Metabolites and lipids detected in human prostate cancer cell lines

Untreated human prostate cancer cell lines from a large cancer cell line collection were grown in culture and profiled by liquid chromatography–mass spectrometry. The profiling covered polar metabolites and lipids. The group mixes androgen-responsive lines (such as LNCaP, 22Rv1, VCaP and MDA-PCa-2b) with androgen-independent lines (DU145, PC-3) and the neuroendocrine line NCI-H660.

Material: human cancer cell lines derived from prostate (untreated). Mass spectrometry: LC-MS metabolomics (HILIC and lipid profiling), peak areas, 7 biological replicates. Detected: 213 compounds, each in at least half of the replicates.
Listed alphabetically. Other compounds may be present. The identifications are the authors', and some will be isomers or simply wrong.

- 1-Methylnicotinamide
- 2'-Deoxyadenosine
- 2'-Deoxycytidine
- 2-Aminoadipic acid
- 2-Hydroxybutyric acid
- 2-Hydroxyglutaric acid
- 2-Oxoglutaric acid
- 3-Methyladipic acid or Pimelic acid
- 3-Phosphoglyceric acid
- 4-Pyridoxic acid
- 5-Hydroxyindoleacetic acid
- 6-Phosphogluconic acid
- Acetylcholine
- Acetylglycine
- Aconitic acid
- Adenine
- Adenosine
- Adipic acid
- Alanine
- Allantoin
- AMP
- Anserine
- Anthranilic acid
- Arginine
- Asparagine
- Aspartic acid
- beta-Alanine
- Betaine
- Butyrylcarnitine or Isobutyrylcarnitine
- cAMP
- CAR 12:0
- CAR 14:0
- CAR 16:0
- CAR 18:0
- CAR 18:1
- CAR 20:4
- CAR 2:0
- CAR 3:0
- CAR 3:0;DC
- CAR 6:0
- Carnitine
- Carnosine
- CE 14:0
- CE 16:0
- CE 16:1
- CE 18:0
- CE 18:1
- CE 18:2
- CE 18:3
- CE 20:3
- CE 20:4
- CE 20:5
- CE 22:6
- Choline
- Citric acid
- Citrulline
- CMP
- Creatine
- Creatinine
- Cystathionine
- Cytidine
- dCMP
- DG 34:1
- DG 34:2
- DG 36:1
- DG 36:2
- Dihydroxyacetone phosphate or Glyceraldehyde 3-phosphate
- Dimethylglycine
- Erythrose 4-phosphate
- Fumaric acid or Maleic acid or 2-Oxoisovaleric acid
- GABA
- Gamma-butyrobetaine
- Glucuronic acid
- Glutamic acid
- Glutamine
- Glutathione
- Glutathione disulfide
- Glycerol 3-phosphate
- Glycerophosphocholine
- Glycine
- GMP
- Guanosine
- Heptanoylcarnitine
- Hexose
- Hexose phosphate
- Histidine
- Homocysteine
- Hydroxyproline
- Hypoxanthine
- Inosine
- Inositol
- Isocitric acid
- Isoleucine
- Kynurenic acid
- Kynurenine
- Lactic acid
- Leucine
- LPC 14:0
- LPC 16:0
- LPC 16:1
- LPC 18:0
- LPC 18:1
- LPC 18:2
- LPC 20:3
- LPC 20:4
- LPC 22:6
- LPE 16:0
- LPE 18:0
- LPE 18:1
- LPE 20:4
- LPE 22:6
- Lysine
- Malic acid
- Malondialdehyde
- Methionine
- Methionine sulfoxide
- N-Carbamoyl-beta-alanine
- NAD+
- NADP+
- Nicotinamide
- NMMA
- Ornithine
- Oxalic acid
- Pantothenic acid
- PC 32:0
- PC 32:1
- PC 32:2
- PC 34:1
- PC 34:2
- PC 34:3
- PC 34:4
- PC 36:1
- PC 36:2
- PC 36:3
- PC 36:4
- PC 38:2
- PC 38:4
- PC 38:5
- PC 38:6
- PC 40:6
- Phenylalanine
- Phosphocreatine
- Phosphoenolpyruvic acid
- Proline
- Putrescine
- Pyroglutamic acid
- Ribose 5-phosphate or Ribulose 5-phosphate
- S-Adenosylhomocysteine
- Sarcosine
- Serine
- Serotonin
- SM 34:1;O2
- SM 34:2;O2
- SM 40:1;O2
- SM with a 14:0 acyl chain
- SM with a 18:0 acyl chain
- SM with a 18:1 acyl chain
- SM with a 18:2 acyl chain
- SM with a 22:1 acyl chain
- SM with a 24:0 acyl chain
- SM with a 24:1 acyl chain
- Sorbitol
- Succinic acid or Methylmalonic acid
- Symmetric dimethylarginine or Asymmetric dimethylarginine
- Taurine
- TG 46:0
- TG 46:1
- TG 46:2
- TG 48:0
- TG 48:1
- TG 48:2
- TG 48:3
- TG 50:0
- TG 50:1
- TG 50:2
- TG 50:3
- TG 52:1
- TG 52:2
- TG 52:3
- TG 52:4
- TG 52:5
- TG 54:1
- TG 54:2
- TG 54:3
- TG 54:4
- TG 54:5
- TG 54:6
- TG 54:7
- TG 56:2
- TG 56:3
- TG 56:4
- TG 56:5
- TG 56:6
- TG 56:7
- TG 56:8
- TG 58:6
- TG 58:7
- TG 58:8
- Thiamine
- Threonine
- Thymidine
- Thymine
- Tryptophan
- Tyrosine
- UDP-galactose or UDP-glucose
- UMP
- Uracil
- Uric acid
- Uridine
- Valerylcarnitine or Isovalerylcarnitine or 2-Methylbutyroylcarnitine
- Valine
- Xanthine
- Xanthosine

The list comes from a fixed targeted panel. It spans glycolytic and pentose phosphate intermediates, TCA cycle acids, amino acids, nucleotides, acylcarnitines and several lipid classes (PC, LPC, LPE, SM, DG, TG, CE), so it shows what was measurable rather than a full inventory. Names joined by "or" are compounds the method could not separate.